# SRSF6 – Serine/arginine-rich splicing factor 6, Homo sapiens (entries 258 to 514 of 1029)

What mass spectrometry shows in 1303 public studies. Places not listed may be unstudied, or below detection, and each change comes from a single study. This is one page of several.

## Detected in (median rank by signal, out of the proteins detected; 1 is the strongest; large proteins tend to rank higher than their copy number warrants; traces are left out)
- HepG2 cells  rank 680 of 6000 (20 studies, middle half 330 to 1000)
- Huh7 cells (Homo sapiens with MERS coronavirus)  rank 730 of 6900 (1 study)
- 143B cells  rank 590 of 4500 (1 study)
- epithelium overlying fibroblastic foci  rank 440 of 2500 (1 study)
- SK-N-SH cells (Homo sapiens with Japanese encephalitis virus)  rank 500 of 3200 (1 study)
- SF188 cells  rank 460 of 2800 (1 study)
- pericytes (Homo sapiens with Human immunodeficiency virus 1 with Severe acute respiratory syndrome coronavirus 2)  rank 720 of 6500 (1 study)
- embryonic stem cells  rank 750 of 7100 (6 studies, 260 to 1600)
- cultured cancer cells  rank 820 of 8300 (1 study)
- peripheral blood AML blasts  rank 670 of 5500 (1 study)
- SK-N-SH cells (Homo sapiens with West Nile virus)  rank 510 of 3200 (1 study)
- PEER cells  rank 520 of 3400 (1 study)
- H4 neuroglioma cells  rank 530 of 3500 (1 study)
- testicular peritubular cells  rank 460 of 2600 (2 studies, 450 to 460)
- peripheral blood leukemia cells  rank 680 of 5600 (3 studies, 610 to 700)
- OPM-2 cells  rank 820 of 8100 (1 study)
- SK-MEL-28 cells  rank 760 of 7000 (2 studies, 300 to 1200)
- NCI-H292 cells  rank 410 of 2000 (1 study)
- conventional CD4+ T cells  rank 500 of 3000 (1 study)
- MFM223 and MDA-MB-231 cells  rank 760 of 6900 (1 study)
- MIA PaCa-2 cells  rank 640 of 4900 (11 studies, middle half 420 to 820)
- Huh7 cells (Homo sapiens with Dengue virus)  rank 390 of 1800 (1 study)
- A549 cells (Homo sapiens with Human adenovirus C serotype 5)  rank 690 of 5600 (1 study)
- colorectal adenoma  rank 660 of 5200 (2 studies, 520 to 800)
- HPNE cells  rank 650 of 4900 (1 study)
- H4 cells  rank 660 of 5100 (1 study)
- HaCaT cells  rank 460 of 2500 (9 studies, middle half 330 to 670)
- SK-HEP-1 cells  rank 560 of 3600 (1 study)
- C1R cells  rank 440 of 2200 (1 study)
- HEK293 Flp-In cells  rank 860 of 8400 (1 study)
- iPSC-derived myoblasts  rank 710 of 5700 (1 study)
- C3A cells  rank 550 of 3400 (1 study)
- brain endothelial cells  rank 860 of 8500 (1 study)
- cerebral organoids  rank 690 of 5400 (9 studies, middle half 420 to 1000)
- LP-1 cells  rank 850 of 8100 (1 study)
- Huh7 cells (Homo sapiens with SARS coronavirus)  rank 760 of 6500 (1 study)
- telencephalic organoids  rank 720 of 5900 (1 study)
- neuroepithelial stem cells  rank 540 of 3200 (1 study)
- low-grade serous ovarian carcinoma cell lines  rank 700 of 5500 (1 study)
- MDA-MB-231 cells  rank 610 of 4200 (39 studies, middle half 350 to 760)
- osteosarcoma cells  rank 800 of 7100 (1 study)
- DAOY cells  rank 730 of 5900 (2 studies, 620 to 840)
- iPSC-derived astrocytes  rank 790 of 6900 (3 studies, 640 to 1500)
- CD34+ bone marrow cells  rank 610 of 4100 (1 study)
- MKL-1 cells (Homo sapiens with Merkel cell polyomavirus)  rank 600 of 3900 (1 study)
- SNU-423 cells  rank 780 of 6600 (1 study)
- ascending colon  rank 460 of 2300 (1 study)
- U-937 cells  rank 670 of 4900 (7 studies, 280 to 1600)
- PC-3 and PC-3M cells  rank 490 of 2600 (1 study)
- differentiated neurons  rank 550 of 3200 (1 study)
- H1688 cells  rank 450 of 2200 (1 study)
- nasal epithelium ALI culture (Homo sapiens with Severe acute respiratory syndrome coronavirus 2)  rank 640 of 4300 (1 study)
- tonsil  rank 590 of 3600 (2 studies, 580 to 590)
- iPSC-derived cardiomyocytes  rank 670 of 4600 (6 studies, 240 to 1600)
- nasal epithelium ALI culture  rank 650 of 4300 (1 study)
- coronary artery endothelial cells  rank 680 of 4800 (2 studies, 430 to 940)
- endothelial colony forming cells  rank 910 of 8300 (1 study)
- NCI-H838 cells  rank 560 of 3100 (1 study)
- astrocytes (Homo sapiens with Severe acute respiratory syndrome coronavirus 2)  rank 750 of 5600 (1 study)
- HCT116 cells  rank 730 of 5300 (33 studies, middle half 470 to 990)
- SW480 and SW620 cells  rank 610 of 3700 (1 study)
- SUIT-2 cells  rank 480 of 2300 (2 studies, 430 to 540)
- regulatory T cells  rank 560 of 3100 (1 study)
- RPTEC/TERT1 cells  rank 590 of 3300 (2 studies, 560 to 610)
- KBM-7 cells  rank 880 of 7500 (1 study)
- naive T cells  rank 750 of 5400 (1 study)
- Expi293F cells  rank 600 of 3400 (1 study)
- TEX cells  rank 840 of 6800 (1 study)
- leukemic stem/progenitor cells  rank 910 of 7800 (1 study)
- ACHN cells  rank 600 of 3400 (1 study)
- NBL-S cells  rank 650 of 3900 (1 study)
- RT-112 cells  rank 530 of 2600 (2 studies, 10 to 1000)
- Capan-2 cells  rank 510 of 2400 (3 studies, 400 to 780)
- ovarian tumor  rank 900 of 7300 (3 studies, 510 to 1100)
- HBEC3-KT cells  rank 710 of 4600 (1 study)
- ERα-CALUX cells  rank 720 of 4700 (1 study)
- kidney cortex  rank 630 of 3600 (2 studies, 25 to 1200)
- pancreatic islets  rank 770 of 5200 (2 studies, 120 to 1400)
- mobilized peripheral blood CD34+ cells  rank 960 of 8300 (1 study)
- SW1710 cells  rank 530 of 2500 (1 study)
- CD3+ T cells  rank 590 of 3100 (1 study)
- PeTa cells  rank 640 of 3700 (1 study)
- HEK293A cells  rank 700 of 4400 (1 study)
- A549-hACE2 cells (Homo sapiens with Severe acute respiratory syndrome coronavirus 2)  rank 870 of 6700 (1 study)
- LS174T cells  rank 730 of 4700 (2 studies, 340 to 1100)
- HUVEC  rank 850 of 6300 (6 studies, 520 to 3300)
- 786-O cells  rank 500 of 2200 (1 study)
- ECRF24 cells  rank 620 of 3300 (1 study)
- Hs 578T cells  rank 810 of 5600 (2 studies, 700 to 920)
- SK-OV-3 cells  rank 710 of 4400 (4 studies, 510 to 1300)
- Ewing sarcoma xenograft tumors (Homo sapiens with Mus musculus)  rank 810 of 5600 (1 study)
- A549-hACE2 cells  rank 890 of 6700 (1 study)
- oral squamous cell carcinoma  rank 730 of 4600 (1 study)
- Huh1 cells  rank 830 of 5900 (2 studies, 350 to 1300)
- pancreatic tumor epithelium  rank 610 of 3200 (1 study)
- induced neurons  rank 830 of 5900 (5 studies, 130 to 1300)
- Ramos cells  rank 730 of 4500 (5 studies, 170 to 2300)
- placenta  rank 500 of 2100 (2 studies, 450 to 540)
- C-28/I2 cells  rank 680 of 3800 (1 study)
- HEK293T cells (Homo sapiens with Human immunodeficiency virus 2)  rank 310 of 820 (1 study)
- PL45 cells  rank 550 of 2500 (1 study)
- lung endothelial cells  rank 1000 of 8500 (1 study)
- HL-60 cells  rank 820 of 5500 (4 studies, 420 to 2300)
- OMM2.3 cells  rank 630 of 3300 (1 study)
- MO3.13 cells  rank 450 of 1700 (3 studies, 270 to 900)
- CA1 region of hippocampus  rank 800 of 5300 (1 study)
- kidney endothelial cells  rank 1000 of 8500 (1 study)
- nasal mucosa  rank 700 of 4000 (1 study)
- thrombus  rank 530 of 2300 (1 study)
- pheochromocytoma cells  rank 670 of 3600 (1 study)
- SW1990 cells  rank 930 of 7000 (1 study)
- HGEK-16 gingival keratinocytes  rank 620 of 3100 (1 study)
- LPS141 cells  rank 910 of 6600 (1 study)
- tubulointerstitium  rank 400 of 1300 (1 study)
- NCI-H1650 cells  rank 650 of 3300 (1 study)
- A375R cells  rank 840 of 5600 (1 study)
- HK-2 cells (Homo sapiens with Severe acute respiratory syndrome coronavirus 2)  rank 740 of 4300 (1 study)
- esophageal epithelium  rank 560 of 2500 (1 study)
- U2OS cells  rank 780 of 4800 (20 studies, middle half 590 to 1100)
- VM-Cub-1 cells  rank 550 of 2400 (1 study)
- HPAC cells  rank 530 of 2200 (2 studies, 440 to 620)
- brainstem organoids  rank 620 of 3000 (1 study)
- Hs 766T cells  rank 560 of 2400 (2 studies, 450 to 670)
- AC16 cells (Homo sapiens with Severe acute respiratory syndrome coronavirus 2)  rank 760 of 4400 (1 study)
- umbilical vein endothelial cells  rank 740 of 4100 (6 studies, 520 to 2000)
- keratinocytes  rank 740 of 4100 (6 studies, 180 to 1300)
- KMS-34 cells  rank 790 of 4700 (1 study)
- H1975 cells  rank 630 of 3000 (1 study)
- BT-20 cells  rank 900 of 6000 (2 studies, 810 to 990)
- HFF-1 cells (Homo sapiens with Human betaherpesvirus 5)  rank 820 of 5100 (1 study)
- iPS cells  rank 670 of 3400 (5 studies, 550 to 870)
- memory T cells  rank 860 of 5500 (1 study)
- HGEK-16 gingival keratinocytes (Homo sapiens with Aggregatibacter aphrophilus with Aggregatibacter actinomycetemcomitans)  rank 670 of 3300 (1 study)
- blastocyst  rank 880 of 5800 (1 study)
- Caki-2 cells  rank 670 of 3300 (1 study)
- Caco-2 cells (Homo sapiens with Severe acute respiratory syndrome coronavirus 2)  rank 840 of 5100 (4 studies, 350 to 1100)
- KYSE-270 cells  rank 1100 of 8300 (1 study)
- ChiPS4 cells  rank 740 of 3900 (1 study)
- MOLT-4 cells  rank 890 of 5600 (2 studies, 640 to 1100)
- HFF-1 cells (Homo sapiens with Monkeypox virus)  rank 670 of 3000 (1 study)
- metastatic tumor  rank 550 of 2100 (1 study)
- HEK293T cells (Homo sapiens with Severe acute respiratory syndrome coronavirus 2)  rank 880 of 5200 (1 study)
- lung  rank 850 of 4700 (5 studies, 340 to 1700)
- pluripotent stem cells  rank 930 of 5600 (1 study)
- OE19 cells  rank 710 of 3200 (1 study)
- C-33 A cells  rank 460 of 1400 (1 study)
- thoracic aorta  rank 1000 of 6800 (1 study)
- RPE1 cells  rank 690 of 3000 (5 studies, 490 to 1300)
- 1321N1 cells  rank 1300 of 11000 (1 study)
- BT-549 cells  rank 960 of 5900 (4 studies, 380 to 1500)
- skin fibroblasts  rank 810 of 4100 (8 studies, middle half 680 to 1000)
- cardiac organoids  rank 910 of 5200 (2 studies, 480 to 1300)
- CD34+ hematopoietic stem/progenitor cells  rank 1100 of 7000 (1 study)
- UPMM3 cells  rank 720 of 3200 (1 study)
- hTERT RPE-1 cells  rank 1100 of 7100 (3 studies, 700 to 2500)
- aortic smooth muscle cells  rank 920 of 5300 (1 study)
- cardiac endothelial cells  rank 1200 of 8400 (1 study)
- iPSC-derived cardiomyocyte differentiation culture  rank 840 of 4400 (1 study)
- myocardium  rank 680 of 2800 (1 study)
- liver endothelial cells  rank 1200 of 8400 (1 study)
- pancreatic duct-like organoids  rank 920 of 5200 (2 studies, 580 to 1300)
- LM3 cells  rank 940 of 5300 (1 study)
- A-498 cells  rank 940 of 5300 (2 studies, 720 to 1200)
- HGEK-16 gingival keratinocytes (Homo sapiens with Aggregatibacter aphrophilus)  rank 740 of 3300 (1 study)
- pancreas  rank 770 of 3600 (6 studies, 110 to 1500)
- N/TERT-1 keratinocytes  rank 1100 of 6900 (1 study)
- WaGa cells (Homo sapiens with Merkel cell polyomavirus)  rank 840 of 4200 (1 study)
- iPSC-derived microglia  rank 1000 of 6500 (3 studies, 800 to 3400)
- SNU-387 cells  rank 1000 of 6300 (2 studies, 400 to 1700)
- HSMM-C3 cells  rank 840 of 4100 (1 study)
- skull bone marrow  rank 860 of 4300 (1 study)
- pericytes  rank 1100 of 6500 (1 study)
- macrophages  rank 790 of 3600 (2 studies, 280 to 1300)
- LS180 cells  rank 1400 of 11000 (1 study)
- GP2d cells  rank 1000 of 6200 (1 study)
- Kasumi-1 cells  rank 880 of 4500 (3 studies, 510 to 1100)
- A549 cells (Homo sapiens with Severe acute respiratory syndrome coronavirus 2)  rank 840 of 4100 (4 studies, 490 to 1100)
- HGEK-16 gingival keratinocytes (Homo sapiens with Aggregatibacter actinomycetemcomitans)  rank 760 of 3300 (1 study)
- NLF cells  rank 790 of 3600 (1 study)
- tumor  rank 1000 of 6200 (1 study)
- NB4 cells  rank 930 of 4900 (2 studies, 480 to 1400)
- myotubes  rank 670 of 2500 (3 studies, 80 to 910)
- liver sinusoidal endothelial cells  rank 1100 of 6800 (1 study)
- double-positive cells  rank 1000 of 5800 (1 study)
- A549-ACE2 cells (Homo sapiens with Severe acute respiratory syndrome coronavirus 2)  rank 1000 of 5700 (3 studies, 670 to 1100)
- HPDE cells  rank 680 of 2500 (1 study)
- HFF-1 cells  rank 920 of 4700 (4 studies, 720 to 2200)
- iPSC-derived neural cells  rank 1200 of 8300 (1 study)
- MCF10A cells  rank 910 of 4500 (10 studies, middle half 370 to 1300)
- NIH:OVCAR-3 cells  rank 960 of 4900 (1 study)
- A549-ACE2 cells  rank 1000 of 5700 (3 studies, 730 to 1400)
- HPAF-II cells  rank 710 of 2700 (3 studies, 550 to 730)
- liver spheroids  rank 830 of 3700 (2 studies, 740 to 920)
- retinal pigment epithelium  rank 1200 of 7100 (1 study)
- stem cell-derived cardiomyocyte aggregates  rank 860 of 4000 (1 study)
- U-87 MG cells  rank 990 of 5200 (4 studies, 770 to 1200)
- head and neck squamous cell carcinoma tumor  rank 1300 of 9200 (1 study)
- monocytes  rank 750 of 2900 (4 studies, 210 to 1300)
- fibroblasts  rank 1100 of 5700 (6 studies, 140 to 3900)
- patient-derived glioblastoma cells  rank 890 of 4100 (1 study)
- colon  rank 920 of 4400 (5 studies, 610 to 2600)
- CFPAC-1 cells  rank 650 of 2200 (2 studies, 520 to 790)
- esophagus  rank 950 of 4600 (4 studies, 95 to 2000)
- blood outgrowth endothelial cells  rank 1300 of 8300 (1 study)
- MDA-MB-468 cells  rank 1100 of 5600 (5 studies, 570 to 2900)
- DKFZ-BT40 cells  rank 1100 of 5600 (1 study)
- CHLA-266 cells  rank 740 of 2700 (1 study)
- vertebra bone marrow  rank 1000 of 5400 (1 study)
- bone marrow plasma cells  rank 1000 of 4900 (2 studies, 570 to 1400)
- NT2-D1 cells  rank 990 of 4800 (1 study)
- bone marrow mesenchymal stem cells  rank 1100 of 5500 (2 studies, 930 to 1200)
- T47D cells  rank 930 of 4300 (8 studies, middle half 700 to 1200)
- neurons  rank 1100 of 5800 (1 study)
- Huh7 cells (Homo sapiens with Poliovirus)  rank 600 of 1800 (1 study)
- kidney tubules  rank 1000 of 5000 (1 study)
- BT-474 cells  rank 1100 of 5800 (4 studies, 300 to 3500)
- perirhinal cortex  rank 1000 of 4900 (1 study)
- aortic endothelial cells  rank 1100 of 6100 (2 studies, 870 to 1400)
- primary hepatocytes  rank 1100 of 5400 (2 studies, 800 to 1300)
- SK-N-SH cells (Homo sapiens with Severe acute respiratory syndrome coronavirus 2)  rank 990 of 4600 (1 study)
- colorectal tumor  rank 930 of 4000 (5 studies, 640 to 3700)
- SiHa cells  rank 550 of 1400 (1 study)
- SU.86.86 cells  rank 1300 of 7900 (1 study)
- T-ALL cells  rank 1000 of 4800 (2 studies, 730 to 1300)
- skin mast cells  rank 800 of 2900 (1 study)
- midbrain organoids  rank 980 of 4400 (2 studies, 650 to 1300)
- glioblastoma cells  rank 1200 of 6400 (5 studies, 240 to 2200)
- cytotrophoblast progenitor cells  rank 800 of 2900 (1 study)
- MEL202 R625G-DEG cells  rank 1300 of 7900 (1 study)
- alveoli  rank 560 of 1400 (1 study)
- bone marrow mesenchymal progenitor cells  rank 880 of 3500 (1 study)
- pelvis bone marrow  rank 1100 of 5500 (1 study)
- OKF6/TERT1 cells  rank 970 of 4100 (1 study)
- vertebra  rank 1100 of 5700 (1 study)
- AsPC-1 cells  rank 960 of 4000 (3 studies, 480 to 3200)
- medulloblastoma  rank 1300 of 7700 (2 studies, 1300 to 1400)
- NCM460 cells  rank 560 of 1300 (1 study)
- TIG-3 cells  rank 1200 of 6700 (1 study)
- OECM-1 cells  rank 1200 of 6700 (1 study)
- DKFZ-BT66 cells  rank 1200 of 5700 (1 study)
- UPMM2 cells  rank 840 of 3000 (1 study)
- ES-2 cells  rank 1100 of 4800 (1 study)
- low-density neutrophils  rank 890 of 3200 (1 study)
- middle temporal gyrus  rank 890 of 3200 (1 study)
- sensorimotor cortex  rank 880 of 3200 (1 study)
- podocytes  rank 810 of 2700 (2 studies, 660 to 960)
- skin  rank 1000 of 4100 (6 studies, 170 to 1500)
- WM-266-4 cells  rank 780 of 2500 (1 study)
- BEAS-2B cells  rank 1100 of 5100 (2 studies, 520 to 1700)
- monocyte-derived macrophages  rank 1200 of 5700 (7 studies, 200 to 1900)
- frontal lobe  rank 860 of 3000 (1 study)
- dermal fibroblasts  rank 1200 of 5300 (10 studies, middle half 740 to 1800)
- Caco-2 cells  rank 1100 of 4900 (6 studies, 340 to 3300)
- medulloblastoma tumor  rank 1400 of 8300 (1 study)
- OE33 cells  rank 1100 of 4600 (2 studies, 490 to 1700)
- A549 cells (Homo sapiens with Influenza B virus)  rank 1200 of 5300 (1 study)
- naive pluripotent stem cells  rank 1100 of 4300 (1 study)